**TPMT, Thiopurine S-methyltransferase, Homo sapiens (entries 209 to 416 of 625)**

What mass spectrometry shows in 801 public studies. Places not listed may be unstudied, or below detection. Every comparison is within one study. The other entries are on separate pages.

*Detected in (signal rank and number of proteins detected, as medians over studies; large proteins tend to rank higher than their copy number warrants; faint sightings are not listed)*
- epidermis of skin equivalent	#1900 of 3700 (1 study)
- urine	#1400 of 2000 (1 study)
- lung adenocarcinoma cells	#2600 of 7100 (2 studies, 2100 to 3200)
- 22Rv1 cells	#2300 of 5200 (7 studies, 1500 to 3000)
- low-grade serous ovarian cancer cells	#1800 of 3400 (1 study)
- BT-474 cells	#2400 of 5800 (4 studies, 990 to 3200)
- Mono-Mac-6 cells	#2400 of 6000 (1 study)
- bone marrow mesenchymal stromal cells	#2400 of 5800 (1 study)
- neurons	#2400 of 5800 (1 study)
- DLD-1 cells	#2400 of 5600 (6 studies, 2100 to 3200)
- HFFF-TERT fibroblasts (Homo sapiens with Human betaherpesvirus 5)	#2600 of 7000 (2 studies, 2600 to 2700)
- cardiac endothelial cells	#2900 of 8400 (1 study)
- HaCaT cells	#2700 of 7100 (4 studies, 2400 to 3500)
- bone marrow mesenchymal stem cells	#2700 of 7100 (1 study)
- iPSC-derived neuronal cells	#2800 of 7600 (1 study)
- SNU-423 cells	#2600 of 6600 (1 study)
- stem cell-derived cardiomyocyte aggregates	#2000 of 4000 (1 study)
- DU145 cells	#2500 of 6200 (2 studies, 2400 to 2700)
- LNCaP cells	#2600 of 6400 (4 studies, 1200 to 3200)
- mature monocyte-derived dendritic cells	#2000 of 3800 (1 study)
- ileum	#1900 of 3500 (1 study)
- 143B cells	#2200 of 4500 (1 study)
- blood outgrowth endothelial cells	#3000 of 8300 (1 study)
- HT-29 cells	#3000 of 8300 (4 studies, 2200 to 3700)
- kidney endothelial cells	#3000 of 8500 (1 study)
- iPSC-derived neurons	#2800 of 7500 (4 studies, 2200 to 3500)
- brain endothelial cells	#3000 of 8500 (1 study)
- A-498 cells	#2400 of 5300 (2 studies, 2200 to 2600)
- HUVEC	#2800 of 7500 (4 studies, 2800 to 4700)
- RCC4 cells	#2600 of 6300 (1 study)
- granulosa cells	#2500 of 5700 (1 study)
- ARPE-19 cells	#2700 of 6600 (2 studies, 1500 to 3800)
- induced pluripotent stem cells	#2900 of 7800 (12 studies, middle half 2200 to 3200)
- skin	#2300 of 4700 (5 studies, 1900 to 3000)
- pericytes (Homo sapiens with Human immunodeficiency virus 1 with Severe acute respiratory syndrome coronavirus 2)	#2700 of 6500 (1 study)
- SK-MEL-2 cells	#2700 of 6600 (1 study)
- prostate cancer cells	#3300 of 9600 (1 study)
- gastric cancer cell lines	#2900 of 7500 (1 study)
- PeTa cells	#2000 of 3700 (1 study)
- SW620 cells	#2800 of 6800 (3 studies, 2300 to 3300)
- UPMM3 cells	#1900 of 3200 (1 study)
- A549-hACE2 cells	#2700 of 6700 (1 study)
- pancreatic islets	#2300 of 4700 (3 studies, 1800 to 2800)
- neutrophils	#2100 of 3900 (2 studies, 2000 to 2200)
- HEK293T cells	#2600 of 6000 (32 studies, middle half 2100 to 3400)
- skin fibroblasts	#2300 of 4500 (6 studies, 1700 to 3100)
- left atrium	#2500 of 5300 (1 study)
- pericytes (Homo sapiens with Severe acute respiratory syndrome coronavirus 2)	#2700 of 6500 (1 study)
- left ventricle	#2600 of 5600 (4 studies, 2200 to 2900)
- ovarian tumor	#2900 of 7300 (3 studies, 2600 to 3100)
- breast tumor	#2800 of 6700 (1 study)
- A549-hACE2 cells (Homo sapiens with Severe acute respiratory syndrome coronavirus 2)	#2800 of 6700 (1 study)
- RKO cells	#2800 of 6500 (6 studies, 2100 to 3100)
- SH-SY5Y cells	#3000 of 7500 (10 studies, middle half 2400 to 3600)
- blood neutrophils	#2200 of 4000 (6 studies, 1500 to 2600)
- T cells	#2200 of 4200 (2 studies, 1900 to 2600)
- circulating osteoprogenitor cells	#1800 of 2900 (1 study)
- right atrium	#2500 of 5200 (2 studies, 2400 to 2600)
- cervical squamous cell carcinoma cells	#2800 of 6300 (1 study)
- embryonic stem cells	#3100 of 8100 (4 studies, 2600 to 4300)
- iPSC-derived midbrain dopaminergic neurons	#2800 of 6800 (2 studies, 2100 to 3600)
- bone marrow plasma cells	#2700 of 5900 (1 study)
- ES-2 cells	#2400 of 4800 (1 study)
- dermal fibroblasts	#2500 of 5300 (8 studies, middle half 1900 to 3000)
- skull bone marrow	#2300 of 4300 (1 study)
- MCF10A cells	#3000 of 7300 (4 studies, 1600 to 4600)
- liver spheroids	#2700 of 5900 (1 study)
- mesenchymal stem cells	#2800 of 6300 (3 studies, 2200 to 3700)
- A549 cells (Homo sapiens with Influenza A virus)	#3200 of 8600 (3 studies, 3000 to 5600)
- Huh7 cells (Homo sapiens with SARS coronavirus)	#2800 of 6500 (1 study)
- fibroblasts	#2900 of 6800 (5 studies, 2300 to 4400)
- MIA PaCa-2 cells	#2800 of 6400 (6 studies, 1400 to 4600)
- COR-L24 cells	#3200 of 8500 (1 study)
- synovial fibroblasts	#2700 of 6000 (1 study)
- 92-1 cells	#1900 of 2900 (1 study)
- induced neurons	#3100 of 7600 (3 studies, 1500 to 3300)
- hematopoietic stem cells	#2100 of 3500 (1 study)
- LX-2 cells	#3000 of 7300 (2 studies, 2700 to 3400)
- A549 cells (Homo sapiens with Influenza B virus)	#2600 of 5300 (1 study)
- mammary xenograft tumor (Homo sapiens with Mus musculus)	#3200 of 8100 (1 study)
- exocrine pancreas	#2700 of 5800 (2 studies)
- foreskin fibroblasts	#3000 of 7200 (1 study)
- N/TERT keratinocytes	#2400 of 4700 (1 study)
- endometrium	#2200 of 4000 (1 study)
- pericytes	#2900 of 6500 (1 study)
- iPSC-derived myoblasts	#2700 of 5700 (1 study)
- KG-1a cells	#2800 of 6000 (1 study)
- neural progenitor cells	#2900 of 6700 (2 studies, 1800 to 4000)
- HEL92.1.7 cells	#2700 of 5800 (1 study)
- KG-1 cells	#2800 of 6000 (1 study)
- Kasumi-1 cells	#2600 of 5000 (2 studies, 2000 to 3100)
- CD4+CCR6+ T cells	#2500 of 5000 (1 study)
- MCF-7 cells	#2900 of 6500 (16 studies, middle half 2600 to 3600)
- dental pulp stem cells	#2400 of 4400 (1 study)
- QBI-293 cells	#3000 of 7000 (1 study)
- SK-OV-3 cells	#2500 of 4900 (2 studies, 1800 to 3300)
- articular chondrocytes	#3100 of 7200 (1 study)
- gingival fibroblasts (Homo sapiens with Human alphaherpesvirus 1)	#2600 of 5200 (1 study)
- dermal lymphatic endothelial cells	#2500 of 4600 (1 study)
- THP-1 cells (Homo sapiens with Semliki Forest virus)	#2600 of 4900 (1 study)
- JeKo-1 cells	#2700 of 5500 (1 study)
- coronary artery smooth muscle cells	#2200 of 3700 (2 studies, 2200 to 2300)
- stem cell-derived cerebral organoids	#2800 of 5600 (1 study)
- LNCaP AI cells	#3000 of 6700 (1 study)
- A431 cells	#2900 of 6200 (2 studies, 2400 to 3400)
- KM12 cells	#2700 of 5500 (2 studies, 1800 to 3700)
- nasal epithelium ALI culture (Homo sapiens with Severe acute respiratory syndrome coronavirus 2)	#2400 of 4300 (1 study)
- brain microvascular endothelial cells	#2700 of 5300 (3 studies, 2100 to 3000)
- choroid plexus organoids	#2900 of 6300 (1 study)
- HFF-1 cells (Homo sapiens with Monkeypox virus)	#2000 of 3000 (1 study)
- HEK293 cells	#3100 of 7100 (29 studies, middle half 2800 to 3500)
- CHME3 cells	#2300 of 3800 (1 study)
- Expi293F cells	#2200 of 3400 (1 study)
- HEK293 Flp-In cells	#3400 of 8400 (1 study)
- MRC-5 cells (Homo sapiens with Simian adenovirus Y25 with Severe acute respiratory syndrome coronavirus 2)	#2900 of 5900 (1 study)
- pelvis	#2800 of 5400 (1 study)
- RC-K8 cells	#3300 of 7800 (1 study)
- Ramos cells	#2800 of 5500 (4 studies, 2600 to 3200)
- Caki-2 cells	#2100 of 3300 (1 study)
- HaCaT cells (Homo sapiens with Human alphaherpesvirus 1)	#2900 of 5800 (1 study)
- frontal cortex	#2800 of 5500 (2 studies, 2400 to 3200)
- C3A cells	#2200 of 3400 (1 study)
- OE19 cells	#2100 of 3200 (1 study)
- MM6 cells	#2900 of 5900 (1 study)
- RD cells	#2700 of 5100 (1 study)
- MRC-5 cells	#2900 of 5900 (1 study)
- nasal epithelium ALI culture	#2500 of 4300 (1 study)
- liver endothelial cells	#3500 of 8400 (1 study)
- HMC3 cells	#3400 of 8100 (2 studies, 1900 to 4900)
- OVCAR-8 cells	#3100 of 6300 (2 studies, 2300 to 3900)
- UM-UC-3 cells	#2800 of 5200 (1 study)
- A2780 cells	#3300 of 7300 (3 studies, 3100 to 4400)
- stem cell-derived islets	#2600 of 4700 (1 study)
- 293T cells (Homo sapiens with Severe acute respiratory syndrome coronavirus 2)	#3400 of 7600 (1 study)
- Caco-2 cells (Homo sapiens with Severe acute respiratory syndrome coronavirus 2)	#2800 of 5200 (3 studies, 1800 to 4300)
- H4 neuroglioma cells	#2300 of 3500 (1 study)
- Caki-1 cells	#2200 of 3400 (1 study)
- Caco-2 cells	#2700 of 4900 (6 studies, 1700 to 4300)
- myocardium	#3000 of 6000 (1 study)
- QH cells	#2300 of 3500 (1 study)
- Calu-3 cells (Homo sapiens with Severe acute respiratory syndrome coronavirus 2)	#3300 of 7400 (3 studies, 3000 to 4900)
- vertebra	#2900 of 5700 (1 study)
- MV4-11 cells	#3200 of 6700 (5 studies, 1600 to 3400)
- 293T cells	#3400 of 7600 (1 study)
- NCI-H2030 cells	#2900 of 5600 (2 studies, 2500 to 3300)
- TEX cells	#3200 of 6800 (1 study)
- cerebral organoids	#3200 of 6800 (5 studies, 2400 to 3800)
- LM3 cells	#2800 of 5300 (1 study)
- ECRF24 cells	#2300 of 3300 (1 study)
- MM.1S cells	#3300 of 6900 (4 studies, 1700 to 4000)
- HFF-1 cells	#2700 of 4700 (4 studies, 1900 to 4000)
- SW1463 cells	#3700 of 8600 (1 study)
- NCI-H1568 cells	#3300 of 7200 (1 study)
- Huh7 cells	#3400 of 7600 (7 studies, 1900 to 4400)
- T-ALL cells	#3400 of 7500 (1 study)
- OE33 cells	#2700 of 4600 (2 studies, 2100 to 3300)
- HCT116 cells	#3200 of 6500 (20 studies, middle half 2600 to 3500)
- EGI-1 cells	#3000 of 5800 (1 study)
- A673 cells	#3100 of 5900 (2 studies, 3000 to 3100)
- T24 cells	#3500 of 7700 (2 studies, 2500 to 4600)
- SCC61 cells	#2300 of 3300 (1 study)
- SKM-1 cells	#3100 of 6000 (1 study)
- brain organoids (Homo sapiens with Oropouche virus)	#2900 of 5200 (1 study)
- THP-1 macrophages (Homo sapiens with Vaccinia virus)	#3400 of 7200 (1 study)
- TIG-3 cells	#3300 of 6700 (1 study)
- SK-HEP-1 cells	#2400 of 3600 (1 study)
- cultured cancer cells	#3700 of 8300 (1 study)
- giant cell tumor of bone cells	#3400 of 7000 (1 study)
- BT-549 cells	#3500 of 7200 (2 studies, 3000 to 4000)
- memory T cells	#3100 of 5500 (1 study)
- A549 cells (Homo sapiens with Severe acute respiratory syndrome coronavirus 2)	#2800 of 4500 (3 studies, 1400 to 3000)
- lung tumor	#3100 of 5700 (4 studies, 2400 to 3600)
- LM2 cells	#3600 of 7400 (1 study)
- U2OS cells	#3500 of 7000 (8 studies, middle half 3200 to 3800)
- MDA-MB-231 cells	#3300 of 6300 (12 studies, middle half 2500 to 4400)
- neural stem cells	#3800 of 8400 (2 studies, 3700 to 3900)
- AC16 cells (Homo sapiens with Severe acute respiratory syndrome coronavirus 2)	#2800 of 4400 (1 study)
- OV81.2 cells	#3500 of 7200 (1 study)
- cortical organoids	#2900 of 4900 (3 studies, 2700 to 3800)
- Hs 578T cells	#3100 of 5600 (2 studies, 2800 to 3500)
- peripheral blood leukocytes	#2700 of 4100 (1 study)
- myotubes	#2900 of 4800 (1 study)
- NB1 cells	#3800 of 8300 (2 studies, 3500 to 4200)
- iPSC-derived cardiac cells	#3500 of 6800 (1 study)
- iPSC-derived cardiomyocytes	#4000 of 8800 (2 studies, 3300 to 4600)
- Flp-In 293 cells	#3700 of 7700 (1 study)
- cholangiocytes	#3700 of 7500 (1 study)
- HMy2.C1R cells	#3700 of 7700 (1 study)
- skull	#3000 of 5100 (1 study)
- white matter	#3500 of 6900 (1 study)
- A1847 cells	#2800 of 4400 (1 study)
- breast	#3500 of 6600 (2 studies, 2500 to 4400)
- JJN-3 cells	#3900 of 8400 (1 study)
- Hep3B2.1-7 cells	#3500 of 6600 (1 study)
- Huh7 cells (Homo sapiens with MERS coronavirus)	#3600 of 6900 (1 study)
- iPSC-derived cardiomyocyte differentiation culture	#2800 of 4400 (1 study)
- SD-1 cells	#3300 of 5700 (1 study)
- hippocampus	#2800 of 4100 (1 study)
- GSC456 glioblastoma stem cells	#3600 of 7000 (1 study)
- anterior lens capsule	#3200 of 5500 (1 study)
- PL-21 cells	#3300 of 5700 (1 study)
- prostate cancer organoids	#3700 of 7100 (1 study)
- umbilical vein endothelial cells	#3300 of 5900 (3 studies, 2800 to 3300)
- SK-N-SH cells (Homo sapiens with Severe acute respiratory syndrome coronavirus 2)	#3000 of 4600 (1 study)
- HAP1 cells	#3700 of 7200 (7 studies, 1900 to 4300)
- THP-1 cells	#3400 of 6100 (6 studies, 2000 to 4000)
- coronary artery endothelial cells	#3000 of 4800 (2 studies, 2700 to 3400)
- A549 cells	#3700 of 7200 (19 studies, middle half 3000 to 4400)